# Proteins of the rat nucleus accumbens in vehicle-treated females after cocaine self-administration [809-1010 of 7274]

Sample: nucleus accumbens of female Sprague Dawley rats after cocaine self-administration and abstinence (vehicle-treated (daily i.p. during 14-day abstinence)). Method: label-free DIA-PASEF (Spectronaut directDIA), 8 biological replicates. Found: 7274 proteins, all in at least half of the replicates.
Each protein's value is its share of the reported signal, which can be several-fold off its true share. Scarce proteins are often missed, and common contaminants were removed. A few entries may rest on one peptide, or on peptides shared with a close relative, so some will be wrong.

| rank | gene | accession | description | share (ppm) |
| --- | --- | --- | --- | --- |
| 809 | Scp2 | P11915 | Sterol carrier protein 2 | 210 |
| 810 | Stip1 | O35814 | Stress-induced-phosphoprotein 1 | 210 |
| 811 | Pcbp2 | A0A0G2KBC5 | Poly(rC) binding protein 2 | 210 |
| 812 | Rpl7 | P05426 | Large ribosomal subunit protein uL30 | 210 |
| 813 | Srsf2 | Q6PDU1 | Serine/arginine-rich splicing factor 2 | 210 |
| 814 | Hsph1 | Q66HA8 | Heat shock protein 105 kDa | 210 |
| 815 | Slc1a4 | A6JQ21 | Amino acid transporter | 210 |
| 816 | Atp2b3 | A0A0G2K9Q6 | Calcium-transporting ATPase | 210 |
| 817 | Gpt | P25409 | Alanine aminotransferase 1 | 210 |
| 818 | Immt | A0A0G2JVH4 | MICOS complex subunit MIC60 | 210 |
| 819 | Plcb1 | P10687 | 1-phosphatidylinositol 4,5-bisphosphate phosphodiesterase beta-1 | 210 |
| 820 | Atp2b4 | Q64542 | Plasma membrane calcium-transporting ATPase 4 | 200 |
| 821 | Ncam2 | A0A0G2K7P9 | Neural cell adhesion molecule 2 | 200 |
| 822 | Ndufb7 | D3ZLT1 | NADH dehydrogenase [ubiquinone] 1 beta subcomplex subunit 7 | 200 |
| 823 | Auh | F1LU71 | Methylglutaconyl-CoA hydratase, mitochondrial | 200 |
| 824 | Lman2l | A0A8I6G604 | Lectin, mannose-binding 2-like | 200 |
| 825 | Elob | P62870 | Elongin-B | 200 |
| 826 | Sgta | O70593 | Small glutamine-rich tetratricopeptide repeat-containing protein alpha | 200 |
| 827 | Anxa5 | P14668 | Annexin A5 | 200 |
| 828 | Psma1 | P18420 | Proteasome subunit alpha type-1 | 200 |
| 829 | Pgm1 | A6JRM5 | Phosphoglucomutase-1 | 200 |
| 830 | Psmb4 | G3V8U9 | Proteasome subunit beta type-4 | 200 |
| 831 | Gdap1 | D4A5X7 | Ganglioside-induced differentiation-associated-protein 1 | 200 |
| 832 | Dlg3 | Q62936 | Disks large homolog 3 | 200 |
| 833 | Dpp6 | P46101 | A-type potassium channel modulatory protein DPP6 | 200 |
| 834 | Vwa8 | A0A0G2K3W1 | von Willebrand factor A domain containing 8 | 200 |
| 835 | Rgs7 | P49803 | Regulator of G-protein signaling 7 | 200 |
| 836 | Ptma | P06302 | Prothymosin alpha | 200 |
| 837 | Rps26 | P62856 | Small ribosomal subunit protein eS26 | 200 |
| 838 | Ppp1ca | P62138 | Serine/threonine-protein phosphatase PP1-alpha catalytic subunit | 200 |
| 839 | Psma3 | P18422 | Proteasome subunit alpha type-3 | 200 |
| 840 | Nap1l1 | A0A8I6A6I2 | Nucleosome assembly protein 1-like 1 | 200 |
| 841 | Nudt14 | A0A8I6G8A4 | Nudix hydrolase 14 | 200 |
| 842 | Erp29 | P52555 | Endoplasmic reticulum resident protein 29 | 200 |
| 843 | Ganab | A0A8I6GFL3 | Glucosidase II alpha subunit | 200 |
| 844 | Dynll2 | Q78P75 | Dynein light chain 2, cytoplasmic | 200 |
| 845 | Sumo3 | Q5XIF4 | Small ubiquitin-related modifier 3 | 200 |
| 846 | Rrbp1 | F1M853 | Ribosome binding protein 1 | 200 |
| 847 | Lrrfip2 | A0A8I5ZMY2 | Leucine-rich repeat flightless-interacting protein 2 | 200 |
| 848 | Rpl23 | P62832 | Large ribosomal subunit protein uL14 | 200 |
| 849 | Snx6 | A0A8I5ZS69 | Sorting nexin | 200 |
| 850 | Rpl34 | A6HVR9 | Large ribosomal subunit protein eL34 | 200 |
| 851 | Tomm20 | Q62760 | Mitochondrial import receptor subunit TOM20 homolog | 200 |
| 852 | Clip2 | G3V949 | CAP-GLY domain containing linker protein 2 | 200 |
| 853 | Reep5 | B2RZ37 | Receptor expression-enhancing protein 5 | 200 |
| 854 | Gars1 | Q5I0G4 | Glycine--tRNA ligase | 200 |
| 855 | Cdc37 | Q63692 | Hsp90 co-chaperone Cdc37 | 200 |
| 856 | Timm44 | O35094 | Mitochondrial import inner membrane translocase subunit TIM44 | 200 |
| 857 | Rhog | Q32PX6 | Ras homolog family member G | 200 |
| 858 | Il1rap | D1M8S3 | Interleukin 1 receptor accessory protein | 200 |
| 859 | Ak3 | Q6P2A5 | GTP:AMP phosphotransferase AK3, mitochondrial | 200 |
| 860 | Pgd | P85968 | 6-phosphogluconate dehydrogenase, decarboxylating | 200 |
| 861 | Hepacam | A0A8I6B3X3 | Hepatic and glial cell adhesion molecule | 200 |
| 862 | Cadm1 | A0A0G2JUT1 | Cell adhesion molecule 1 | 200 |
| 863 | Hyou1 | A0A8J8XLC6 | Hypoxia up-regulated protein 1 | 200 |
| 864 | Actn2 | D3ZCV0 | Actinin alpha 2 | 200 |
| 865 | Akr1a1 | P51635 | Aldo-keto reductase family 1 member A1 | 200 |
| 866 | Camk1 | Q63450 | Calcium/calmodulin-dependent protein kinase type 1 | 200 |
| 867 | Tagln | P31232 | Transgelin | 200 |
| 868 | Vcan | D4A8Y6 | Versican core protein | 200 |
| 869 | Gprin1 | A0A8I6AJM0 | G protein-regulated inducer of neurite outgrowth 1 | 200 |
| 870 | Pfas | D4AB17 | phosphoribosylformylglycinamidine synthase | 200 |
| 871 | Pnp | P85973 | Purine nucleoside phosphorylase | 200 |
| 872 | Plcxd3 | D4A1H2 | Phosphatidylinositol-specific phospholipase C, X domain containing 3 | 200 |
| 873 | Lmo7 | A0A8I6AMI4 | LIM domain 7 | 200 |
| 874 | Rps4x | P62703 | Small ribosomal subunit protein eS4 | 200 |
| 875 | Mat2a | A0A8I6ALA1 | S-adenosylmethionine synthase | 200 |
| 876 | Eif4h | Q5XI72 | Eukaryotic translation initiation factor 4H | 200 |
| 877 | Ogfr | Q9QXY4 | Opioid growth factor receptor | 200 |
| 878 | Purb | Q68A21 | Transcriptional regulator protein Pur-beta | 200 |
| 879 | C2cd2l | A0A0G2K2V4 | C2CD2-like | 200 |
| 880 | Pdxp | Q8VD52 | Chronophin | 190 |
| 881 | Slc17a6 | G3V851 | Solute carrier family 17 member 6 | 190 |
| 882 | Alcam | A0A8L2UHD3 | CD166 antigen | 190 |
| 883 | Ppp1r9b | O35274 | Neurabin-2 | 190 |
| 884 | Iars2 | A0A0G2K261 | isoleucine--tRNA ligase | 190 |
| 885 | Mpp2 | D3ZAA9 | MAGUK p55 subfamily member 2 | 190 |
| 886 | Rap1gds1 | A0A0G2K1D2 | Rap1 GTPase-GDP dissociation stimulator 1 | 190 |
| 887 | Tenm4 | F1LZ38 | Teneurin transmembrane protein 4 | 190 |
| 888 | Hnrnpu | Q6IMY8 | Heterogeneous nuclear ribonucleoprotein U | 190 |
| 889 | Cd200 | P04218 | OX-2 membrane glycoprotein | 190 |
| 890 | Sv2b | Q63564 | Synaptic vesicle glycoprotein 2B | 190 |
| 891 | Thnsl1 | E9PTK4 | Threonine synthase-like 1 | 190 |
| 892 | Scg3 | P47868 | Secretogranin-3 | 190 |
| 893 | Cyfip2 | A0A0G2JT63 | Cytoplasmic FMR1-interacting protein | 190 |
| 894 | Ugp2 | A0A0G2K542 | UTP--glucose-1-phosphate uridylyltransferase | 190 |
| 895 | Arpc5l | A1L108 | Actin-related protein 2/3 complex subunit 5-like protein | 190 |
| 896 | Rps25 | P62853 | Small ribosomal subunit protein eS25 | 190 |
| 897 | Rps7 | P62083 | Small ribosomal subunit protein eS7 | 190 |
| 898 | Rps20 | P60868 | Small ribosomal subunit protein uS10 | 190 |
| 899 | Rbmxrtl | P84586 | RNA-binding motif protein, X chromosome retrogene-like | 190 |
| 900 | Slc32a1 | O35458 | Vesicular inhibitory amino acid transporter | 190 |
| 901 | Adam22 | A0A8I5Y6E8 | ADAM metallopeptidase domain 22 | 190 |
| 902 | Pcp4 | P63055 | Calmodulin regulator protein PCP4 | 190 |
| 903 | Sfxn5 | Q8CFD0 | Sideroflexin-5 | 190 |
| 904 | Ampd2 | Q02356 | AMP deaminase 2 | 190 |
| 905 | Ctnna1 | Q5U302 | Catenin alpha-1 | 190 |
| 906 | Enpp6 | B0BND0 | Glycerophosphocholine cholinephosphodiesterase ENPP6 | 190 |
| 907 | Ngef | G3V856 | Neuronal guanine nucleotide exchange factor | 190 |
| 908 | Rps6 | P62755 | Small ribosomal subunit protein eS6 | 190 |
| 909 | Pcbp1 | A0A8I6AH91 | Poly(rC) binding protein 1 | 190 |
| 910 | Pgm3 | B2RYN0 | Phosphoacetylglucosamine mutase | 190 |
| 911 | Msn | A0A8I5ZUJ9 | Moesin | 190 |
| 912 | Eea1 | A0A0G2K051 | Early endosome antigen 1 | 190 |
| 913 | Ermp1 | Q6UPR8 | Endoplasmic reticulum metallopeptidase 1 | 190 |
| 914 | Calb1 | P07171 | Calbindin | 190 |
| 915 | Srcin1 | Q9QXY2 | SRC kinase signaling inhibitor 1 | 190 |
| 916 | Ensa | P60841 | Alpha-endosulfine | 190 |
| 917 | Ube2l3 | D3Z8W5 | E2 ubiquitin-conjugating enzyme | 190 |
| 918 | Pef1 | Q641Z8 | Peflin | 190 |
| 919 | Tbrg4 | Q5M9G9 | FAST kinase domain-containing protein 4 | 190 |
| 920 | Kcnc1 | P25122 | Voltage-gated potassium channel KCNC1 | 190 |
| 921 | Ankrd63 | A0A8I6AAG2 | Ankyrin repeat domain 63 | 190 |
| 922 | Arpc2 | P85970 | Actin-related protein 2/3 complex subunit 2 | 190 |
| 923 | Pdk1 | Q63065 | [Pyruvate dehydrogenase (acetyl-transferring)] kinase isozyme 1, mitochondrial | 190 |
| 924 | Nbea | A0A8I6AB61 | Neurobeachin | 190 |
| 925 | Adcy5 | Q04400 | Adenylate cyclase type 5 | 190 |
| 926 | Slc2a13 | Q921A2 | Proton myo-inositol cotransporter | 190 |
| 927 | Arfgap2 | Q3MID3 | ADP-ribosylation factor GTPase-activating protein 2 | 190 |
| 928 | Vps35 | G3V8A5 | Vacuolar protein sorting-associated protein 35 | 190 |
| 929 | Scrn1 | Q6AY84 | Secernin-1 | 190 |
| 930 | Lap3 | Q68FS4 | Cytosol aminopeptidase | 190 |
| 931 | Rab3b | Q63941 | Ras-related protein Rab-3B | 190 |
| 932 | Ndufa7 | A9UMV9 | NADH dehydrogenase [ubiquinone] 1 alpha subcomplex subunit 7 | 180 |
| 933 | Hbb-b1 | Q62669 | Globin a1 | 180 |
| 934 | Syncrip | A0A0G2K9J1 | Synaptotagmin binding, cytoplasmic RNA interacting protein | 180 |
| 935 | Ddc | P14173 | Aromatic-L-amino-acid decarboxylase | 180 |
| 936 | Sacs | A0A8I6ATI0 | Sacsin molecular chaperone | 180 |
| 937 | Clic4 | G3V8C4 | Chloride intracellular channel protein | 180 |
| 938 | Prps1 | P60892 | Ribose-phosphate pyrophosphokinase 1 | 180 |
| 939 | Hint1 | P62959 | Adenosine 5'-monophosphoramidase HINT1 | 180 |
| 940 | Dnajc5 | P60905 | DnaJ homolog subfamily C member 5 | 180 |
| 941 | Scg2 | P10362 | Secretogranin-2 | 180 |
| 942 | Aars1 | P50475 | Alanine--tRNA ligase, cytoplasmic | 180 |
| 943 | Cntn2 | A0A8I5ZJA8 | Contactin 2 | 180 |
| 944 | Gnas | A0A8I6A4D8 | Guanine nucleotide-binding protein G(s) subunit alpha | 180 |
| 945 | Psmd12 | Q5XIC6 | Proteasome (Prosome, macropain) 26S subunit, non-ATPase, 12 | 180 |
| 946 | Vars1 | Q04462 | Valine--tRNA ligase | 180 |
| 947 | Ddx39b | Q63413 | Spliceosome RNA helicase Ddx39b | 180 |
| 948 | Spg7 | Q7TT47 | Mitochondrial inner membrane m-AAA protease component paraplegin | 180 |
| 949 | Rab11b | O35509 | Ras-related protein Rab-11B | 180 |
| 950 | Rhot1 | A0A0G2K777 | Ras homolog family member T1 | 180 |
| 951 | Tst | P24329 | Thiosulfate sulfurtransferase | 180 |
| 952 | Ncald | Q5PQN0 | Neurocalcin-delta | 180 |
| 953 | Synj1 | D4ABN3 | phosphoinositide 5-phosphatase | 180 |
| 954 | Armcx2 | Q642B5 | Armadillo repeat containing, X-linked 2 | 180 |
| 955 | Ogt | A0A0G2K3V4 | UDP-N-acetylglucosamine--peptide N-acetylglucosaminyltransferase 110 kDa subunit | 180 |
| 956 | Dlg4 | P31016 | Disks large homolog 4 | 180 |
| 957 | Mink1 | A0A8I6B5X1 | non-specific serine/threonine protein kinase | 180 |
| 958 | Mtpn | P62775 | Myotrophin | 180 |
| 959 | Aak1 | F1LRI7 | AP2 associated kinase 1 | 180 |
| 960 | Prkce | Q6DUV1 | Protein kinase C epsilon type | 180 |
| 961 | Psma5 | Q6P9V6 | Proteasome subunit alpha type | 180 |
| 962 | Mmrn2 | A0A8I6GHU7 | Multimerin 2 | 180 |
| 963 | Tomm22 | Q75Q41 | Mitochondrial import receptor subunit TOM22 homolog | 180 |
| 964 | Vac14 | Q80W92 | Protein VAC14 homolog | 180 |
| 965 | Tecr | Q64232 | Very-long-chain enoyl-CoA reductase | 180 |
| 966 | Dclk2 | Q5MPA9 | Serine/threonine-protein kinase DCLK2 | 180 |
| 967 | Gria1 | P19490 | Glutamate receptor 1 | 180 |
| 968 | Prkar2a | P12368 | cAMP-dependent protein kinase type II-alpha regulatory subunit | 180 |
| 969 | Myh14 | A0A0G2K3H1 | Myosin heavy chain 14 | 180 |
| 970 | Kif5c | P56536 | Kinesin heavy chain isoform 5C | 180 |
| 971 | Dlgap3 | G3V7T8 | DLG associated protein 3 | 180 |
| 972 | Hdgfl3 | Q923W4 | Hepatoma-derived growth factor-related protein 3 | 180 |
| 973 | Syngap1 | Q9QUH6 | Ras/Rap GTPase-activating protein SynGAP | 180 |
| 974 | Myl12b | P18666 | Myosin regulatory light chain 12B | 180 |
| 975 | Rpl11 | P62914 | Large ribosomal subunit protein uL5 | 180 |
| 976 | H1-5 | D3ZBN0 | Histone H1.5 | 180 |
| 977 | Hp1bp3 | Q6P747 | Heterochromatin protein 1-binding protein 3 | 180 |
| 978 | Fam171a2 | D3ZT47 | Family with sequence similarity 171, member A2 | 180 |
| 979 | Gosr2 | O35165 | Golgi SNAP receptor complex member 2 | 180 |
| 980 | Rock2 | A0A0G2K5N6 | Rho-associated protein kinase | 180 |
| 981 | Mt-nd4l | P05507 | NADH-ubiquinone oxidoreductase chain 4L | 180 |
| 982 | Ak2 | A0A0G2JSG6 | Adenylate kinase 2, mitochondrial | 180 |
| 983 | Rph3a | F1LPB9 | Rabphilin 3A | 180 |
| 984 | Bpnt1 | A0A0G2K0V3 | 3'(2'),5'-bisphosphate nucleotidase 1 | 180 |
| 985 | Sf3b1 | G3V7T6 | Splicing factor 3b, subunit 1 | 180 |
| 986 | Lztfl1 | Q562C6 | Leucine zipper transcription factor-like protein 1 | 180 |
| 987 | Echs1 | P14604 | Enoyl-CoA hydratase, mitochondrial | 180 |
| 988 | Rps8 | P62243 | Small ribosomal subunit protein eS8 | 180 |
| 989 | Stum | A0A8I6ATN0 | Stum, mechanosensory transduction mediator homolog | 180 |
| 990 | Selenbp1 | F1LRJ9 | Methanethiol oxidase | 180 |
| 991 | Epb41l3 | A0A0G2K1Q9 | Erythrocyte membrane protein band 4.1-like 3 | 180 |
| 992 | Flot2 | A0A8L2Q6M6 | Flotillin | 180 |
| 993 | Grm4 | P31423 | Metabotropic glutamate receptor 4 | 180 |
| 994 | Cox7cl1 | A0A8I6ADD5 | Cytochrome c oxidase subunit 7C, mitochondrial | 180 |
| 995 | Myl10 | A0A8I5ZS23 | Myosin light chain 10 | 180 |
| 996 | Psmb3 | P40112 | Proteasome subunit beta type-3 | 180 |
| 997 | Hadha | Q64428 | Trifunctional enzyme subunit alpha, mitochondrial | 170 |
| 998 | Necab2 | F1LQY6 | N-terminal EF-hand calcium-binding protein 2 | 170 |
| 999 | Dpp10 | Q6Q629 | Inactive dipeptidyl peptidase 10 | 170 |
| 1000 | Ass1 | P09034 | Argininosuccinate synthase | 170 |
| 1001 | Slc4a4 | Q9JI66 | Electrogenic sodium bicarbonate cotransporter 1 | 170 |
| 1002 | Thnsl2 | Q5M7T9 | Threonine synthase-like 2 | 170 |
| 1003 | Gad1 | P18088 | Glutamate decarboxylase 1 | 170 |
| 1004 | Fyn | Q62844 | Tyrosine-protein kinase Fyn | 170 |
| 1005 | Dhx9 | A0A8I6ABZ7 | RNA helicase | 170 |
| 1006 | Slc2a3 | A0A0G2JT05 | Solute carrier family 2, facilitated glucose transporter member 3 | 170 |
| 1007 | Slc7a5 | Q63016 | Large neutral amino acids transporter small subunit 1 | 170 |
| 1008 | Cct3 | Q6P502 | T-complex protein 1 subunit gamma | 170 |
| 1009 | Gps1 | A0A0G2JT06 | G protein pathway suppressor 1 | 170 |
| 1010 | 6430548M08Rikl | D4A3C2 | Similar to RIKEN cDNA 6430548M08 | 170 |